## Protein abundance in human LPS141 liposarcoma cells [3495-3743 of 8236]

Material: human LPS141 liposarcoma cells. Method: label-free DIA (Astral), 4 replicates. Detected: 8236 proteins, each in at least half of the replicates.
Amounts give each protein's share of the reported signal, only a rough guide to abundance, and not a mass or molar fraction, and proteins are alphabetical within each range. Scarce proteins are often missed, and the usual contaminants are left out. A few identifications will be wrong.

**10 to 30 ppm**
Gene,Protein
AAK1,AP2-associated protein kinase 1
AAMDC,Mth938 domain-containing protein
ACSL1,Long-chain-fatty-acid--CoA ligase 1
ACTG2/ACTA2,"Actin, gamma-enteric smooth muscle"
AKAP17A,A-kinase anchor protein 17A
ALDH2,"Aldehyde dehydrogenase, mitochondrial"
ALG1,Chitobiosyldiphosphodolichol beta-mannosyltransferase
ALPL,"Alkaline phosphatase, tissue-nonspecific isozyme"
ANKMY2,Ankyrin repeat and MYND domain-containing protein 2
ANKRD28,Serine/threonine-protein phosphatase 6 regulatory ankyrin repeat subunit A
ANLN,Anillin
APC,Adenomatous polyposis coli protein
APPL1,DCC-interacting protein 13-alpha
ARHGEF18,Rho guanine nucleotide exchange factor 18
ASAP1,"Arf-GAP with SH3 domain, ANK repeat and PH domain-containing protein 1"
ATG12,Ubiquitin-like protein ATG12
ATP6AP2,Renin receptor
ATP6V0A1,V-type proton ATPase 116 kDa subunit a 1
BIRC6,Dual E2 ubiquitin-conjugating enzyme/E3 ubiquitin-protein ligase BIRC6
BLOC1S5,Biogenesis of lysosome-related organelles complex 1 subunit 5
C1D,Nuclear nucleic acid-binding protein C1D
CA2,Carbonic anhydrase 2
CANT1,Soluble calcium-activated nucleotidase 1
CAPN7,Calpain-7
CCDC134,Coiled-coil domain-containing protein 134
CCDC9,Coiled-coil domain-containing protein 9
CCNY,Cyclin-Y
CDC42BPB,Serine/threonine-protein kinase MRCK beta
CDCA5,Sororin
CDKN2AIP,CDKN2A-interacting protein
CIT,Citron Rho-interacting kinase
CKAP2,Cytoskeleton-associated protein 2
CLIP2,CAP-Gly domain-containing linker protein 2
CLPTM1L,Lipid scramblase CLPTM1L
CNOT2,CCR4-NOT transcription complex subunit 2
CNPY4,Protein canopy homolog 4
COG5,Conserved oligomeric Golgi complex subunit 5
COX15,Heme A synthase COX15
CPD,Carboxypeptidase D
CREG1,Protein CREG1
CRIM1,Cysteine-rich motor neuron 1 protein
CTCF,Transcriptional repressor CTCF
CTNNAL1,Alpha-catulin
DCAF7,DDB1- and CUL4-associated factor 7
DCTPP1,dCTP pyrophosphatase 1
DERL3/DERL2,Derlin-3
DHRS7B,Dehydrogenase/reductase SDR family member 7B
DMAC2,Distal membrane-arm assembly complex protein 2
DNM3,Dynamin-3
DOCK7,Dedicator of cytokinesis protein 7
DUS3L,tRNA-dihydrouridine(47) synthase [NAD(P)(+)]-like
ECSIT,"Evolutionarily conserved signaling intermediate in Toll pathway, mitochondrial"
EFNA1,Ephrin-A1
EIF2AK4,eIF-2-alpha kinase GCN2
EIF2D,Eukaryotic translation initiation factor 2D
EML2,Echinoderm microtubule-associated protein-like 2
EPHB2,Ephrin type-B receptor 2
ERAL1,"GTPase Era, mitochondrial"
ERG28,Ergosterol biosynthetic protein 28 homolog
EXOC2,Exocyst complex component 2
EXOC3,Exocyst complex component 3
EXOSC3,Exosome complex component RRP40
FADS1,Acyl-CoA (8-3)-desaturase
FAM120B,Constitutive coactivator of peroxisome proliferator-activated receptor gamma
FAM76A,Protein FAM76A
FOXP1,Forkhead box protein P1
GABPB1,GA-binding protein subunit beta-1
GEMIN2,Gem-associated protein 2
GGA1,ADP-ribosylation factor-binding protein GGA1
GLA,Alpha-galactosidase A
GPD1L,Glycerol-3-phosphate dehydrogenase 1-like protein
GPN1,GPN-loop GTPase 1
HAX1,HCLS1-associated protein X-1
HECTD1,E3 ubiquitin-protein ligase HECTD1
HGH1,Protein HGH1 homolog
HIP1,Huntingtin-interacting protein 1
HLCS,Biotin--protein ligase
HOMER3,Homer protein homolog 3
HSF1,Heat shock factor protein 1
HTRA2,"Serine protease HTRA2, mitochondrial"
IFIT5,Interferon-induced protein with tetratricopeptide repeats 5
IFT25,Intraflagellar transport protein 25 homolog
IMPDH1,Inosine-5'-monophosphate dehydrogenase 1
INPP5K,Inositol polyphosphate 5-phosphatase K
ITCH,E3 ubiquitin-protein ligase Itchy homolog
ITSN2,Intersectin-2
JUP,Junction plakoglobin
KEAP1,Kelch-like ECH-associated protein 1
KIAA2013,Uncharacterized protein KIAA2013
KIF13B,Kinesin-like protein KIF13B
KIN,DNA/RNA-binding protein KIN17
KLF16,Krueppel-like factor 16
KLHDC4,Kelch domain-containing protein 4
KTI12,Protein KTI12 homolog
LIG4,DNA ligase 4
LNPK,Endoplasmic reticulum junction formation protein lunapark
LRRC8E,Volume-regulated anion channel subunit LRRC8E
LZTS1,Leucine zipper putative tumor suppressor 1
MAX,Protein max
MCU,"Calcium uniporter protein, mitochondrial"
MEAF6,Chromatin modification-related protein MEAF6
MEAK7,MTOR-associated protein MEAK7
MED1,Mediator of RNA polymerase II transcription subunit 1
MED15,Mediator of RNA polymerase II transcription subunit 15
MINDY3,Ubiquitin carboxyl-terminal hydrolase MINDY-3
MLH1,DNA mismatch repair protein Mlh1
MLKL,Mixed lineage kinase domain-like protein
MMAB,Corrinoid adenosyltransferase MMAB
MME,Neprilysin
MMUT,"Methylmalonyl-CoA mutase, mitochondrial"
MPI,Mannose-6-phosphate isomerase
MRFAP1,MORF4 family-associated protein 1
MRPL23,Large ribosomal subunit protein uL23m
MRPL30,Large ribosomal subunit protein uL30m
MT-ATP8,ATP synthase F(0) complex subunit 8
MT-ND2,NADH-ubiquinone oxidoreductase chain 2
MTA1,Metastasis-associated protein MTA1
MYO1D,Unconventional myosin-Id
NAAA,N-acylethanolamine-hydrolyzing acid amidase
NCBP3,Nuclear cap-binding protein subunit 3
NEDD1,Protein NEDD1
NEMP1,Nuclear envelope integral membrane protein 1
NF2,Merlin
NFIC,Nuclear factor 1 C-type
NOM1,Nucleolar MIF4G domain-containing protein 1
NR2C2AP,Nuclear receptor 2C2-associated protein
NSMCE3,Non-structural maintenance of chromosomes element 3 homolog
NSUN4,5-cytosine rRNA methyltransferase NSUN4
NT5C3A,Cytosolic 5'-nucleotidase 3A
NT5DC2,5'-nucleotidase domain-containing protein 2
NUBP2,Cytosolic Fe-S cluster assembly factor NUBP2
NUDT14,Uridine diphosphate glucose pyrophosphatase NUDT14
OARD1,ADP-ribose glycohydrolase OARD1
OSTC,Oligosaccharyltransferase complex subunit OSTC
PARP2,Poly [ADP-ribose] polymerase 2
PAXBP1,PAX3- and PAX7-binding protein 1
PCTP,Phosphatidylcholine transfer protein
PDCD2L,Programmed cell death protein 2-like
PHF14,PHD finger protein 14
PHLDB2,Pleckstrin homology-like domain family B member 2
PI4K2A,Phosphatidylinositol 4-kinase type 2-alpha
PLEKHO2,Pleckstrin homology domain-containing family O member 2
PLIN2,Perilipin-2
PLXNB2,Plexin-B2
PNKD,Probable thioesterase PNKD
PNKP,Bifunctional polynucleotide phosphatase/kinase
POLR1G,DNA-directed RNA polymerase I subunit RPA34
POLR2I,DNA-directed RNA polymerase II subunit RPB9
PPHLN1,Periphilin-1
PPP2R5E,Serine/threonine-protein phosphatase 2A 56 kDa regulatory subunit epsilon isoform
PRKACG,cAMP-dependent protein kinase catalytic subunit gamma
PRKCD,Protein kinase C delta type
PRPSAP2,Phosphoribosyl pyrophosphate synthase-associated protein 2
PUM2,Pumilio homolog 2
PUS1,Pseudouridylate synthase 1 homolog
PXDN,Peroxidasin homolog
PXMP2,Peroxisomal membrane protein 2
RABL6,Rab-like protein 6
RASA3,Ras GTPase-activating protein 3
RASAL3,RAS protein activator like-3
RBM38/RBM24,RNA-binding protein 38
RBMX2,"RNA-binding motif protein, X-linked 2"
RBPJ,Recombining binding protein suppressor of hairless
RICTOR,Rapamycin-insensitive companion of mTOR
RMND5A,E3 ubiquitin-protein transferase RMND5A
RNASEH2A,Ribonuclease H2 subunit A
RNF214,RING finger protein 214
RPP25L,Ribonuclease P protein subunit p25-like protein
RSF1,Remodeling and spacing factor 1
RWDD1,RWD domain-containing protein 1
SARS2,"Serine--tRNA ligase, mitochondrial"
SCAF8,SR-related and CTD-associated factor 8
SELENOS,Selenoprotein S
SEPTIN6,Septin-6
SERINC1,Serine incorporator 1
SETD3,Actin-histidine N-methyltransferase
SFT2D2,Vesicle transport protein SFT2B
SHTN1,Shootin-1
SIL1,Nucleotide exchange factor SIL1
SKIC2,Superkiller complex protein 2
SLBP,Histone RNA hairpin-binding protein
SLC29A1,Equilibrative nucleoside transporter 1
SLC33A1,Acetyl-coenzyme A transporter 1
SLC35A4,SLC35A4 upstream open reading frame protein
SMAP2,Stromal membrane-associated protein 2
SMARCD1,SWI/SNF-related matrix-associated actin-dependent regulator of chromatin subfamily D member 1
SNRNP27,U4/U6.U5 small nuclear ribonucleoprotein 27 kDa protein
SNTB2,Beta-2-syntrophin
SNX17,Sorting nexin-17
SNX7,Sorting nexin-7
SOWAHC,Ankyrin repeat domain-containing protein SOWAHC
SP100,Nuclear autoantigen Sp-100
SPAG7,Sperm-associated antigen 7
SREK1,Splicing regulatory glutamine/lysine-rich protein 1
STAM2,Signal transducing adapter molecule 2
STK38,Serine/threonine-protein kinase 38
STX18,Syntaxin-18
STX4,Syntaxin-4
STXBP1,Syntaxin-binding protein 1
STXBP3,Syntaxin-binding protein 3
SUPV3L1,"ATP-dependent RNA helicase SUPV3L1, mitochondrial"
SUSD5,Sushi domain-containing protein 5
TAB1,TGF-beta-activated kinase 1 and MAP3K7-binding protein 1
TAP2,Antigen peptide transporter 2
TBC1D4,TBC1 domain family member 4
TEX264,Testis-expressed protein 264
TFB2M,"Dimethyladenosine transferase 2, mitochondrial"
TFIP11,Tuftelin-interacting protein 11
TGFB1I1,Transforming growth factor beta-1-induced transcript 1 protein
THAP12,52 kDa repressor of the inhibitor of the protein kinase
TJAP1,Tight junction-associated protein 1
TKFC,Triokinase/FMN cyclase
TMED4,Transmembrane emp24 domain-containing protein 4
TOM1L2,TOM1-like protein 2
TRIM26,Tripartite motif-containing protein 26
TRIO,Triple functional domain protein
TSPAN31,Tetraspanin-31
TSSC4,U5 small nuclear ribonucleoprotein TSSC4
TUBB2B,Tubulin beta-2B chain
TXNL4A,Thioredoxin-like protein 4A
UBE2E2,Ubiquitin-conjugating enzyme E2 E2
UPF2,Regulator of nonsense transcripts 2
URB1,Nucleolar pre-ribosomal-associated protein 1
URB2,Unhealthy ribosome biogenesis protein 2 homolog
USP1,Ubiquitin carboxyl-terminal hydrolase 1
USP22,Ubiquitin carboxyl-terminal hydrolase 22
UTP23,rRNA-processing protein UTP23 homolog
UTP25,U3 small nucleolar RNA-associated protein 25 homolog
VAC14,Protein VAC14 homolog
VPS11,Vacuolar protein sorting-associated protein 11 homolog
VPS33A,Vacuolar protein sorting-associated protein 33A
VPS33B,Vacuolar protein sorting-associated protein 33B
VTI1B,Vesicle transport through interaction with t-SNAREs homolog 1B
VWA8,von Willebrand factor A domain-containing protein 8
WASH2P/WASH3P,WAS protein family homolog 2
WASH4P/WASHC1/WASH6P/…,Putative WAS protein family homolog 4
WDR33,pre-mRNA 3' end processing protein WDR33
WDR44,WD repeat-containing protein 44
WDR55,WD repeat-containing protein 55
WDR6,tRNA (34-2'-O)-methyltransferase regulator WDR6
WTAP,Pre-mRNA-splicing regulator WTAP
YIPF3,Protein YIPF3
YJU2,Splicing factor YJU2
YRDC,Threonylcarbamoyl-AMP synthase
ZC2HC1A,Zinc finger C2HC domain-containing protein 1A
ZC3H4,Zinc finger CCCH domain-containing protein 4
ZFAND6,AN1-type zinc finger protein 6
ZNF22,Zinc finger protein 22
ZNF512,Zinc finger protein 512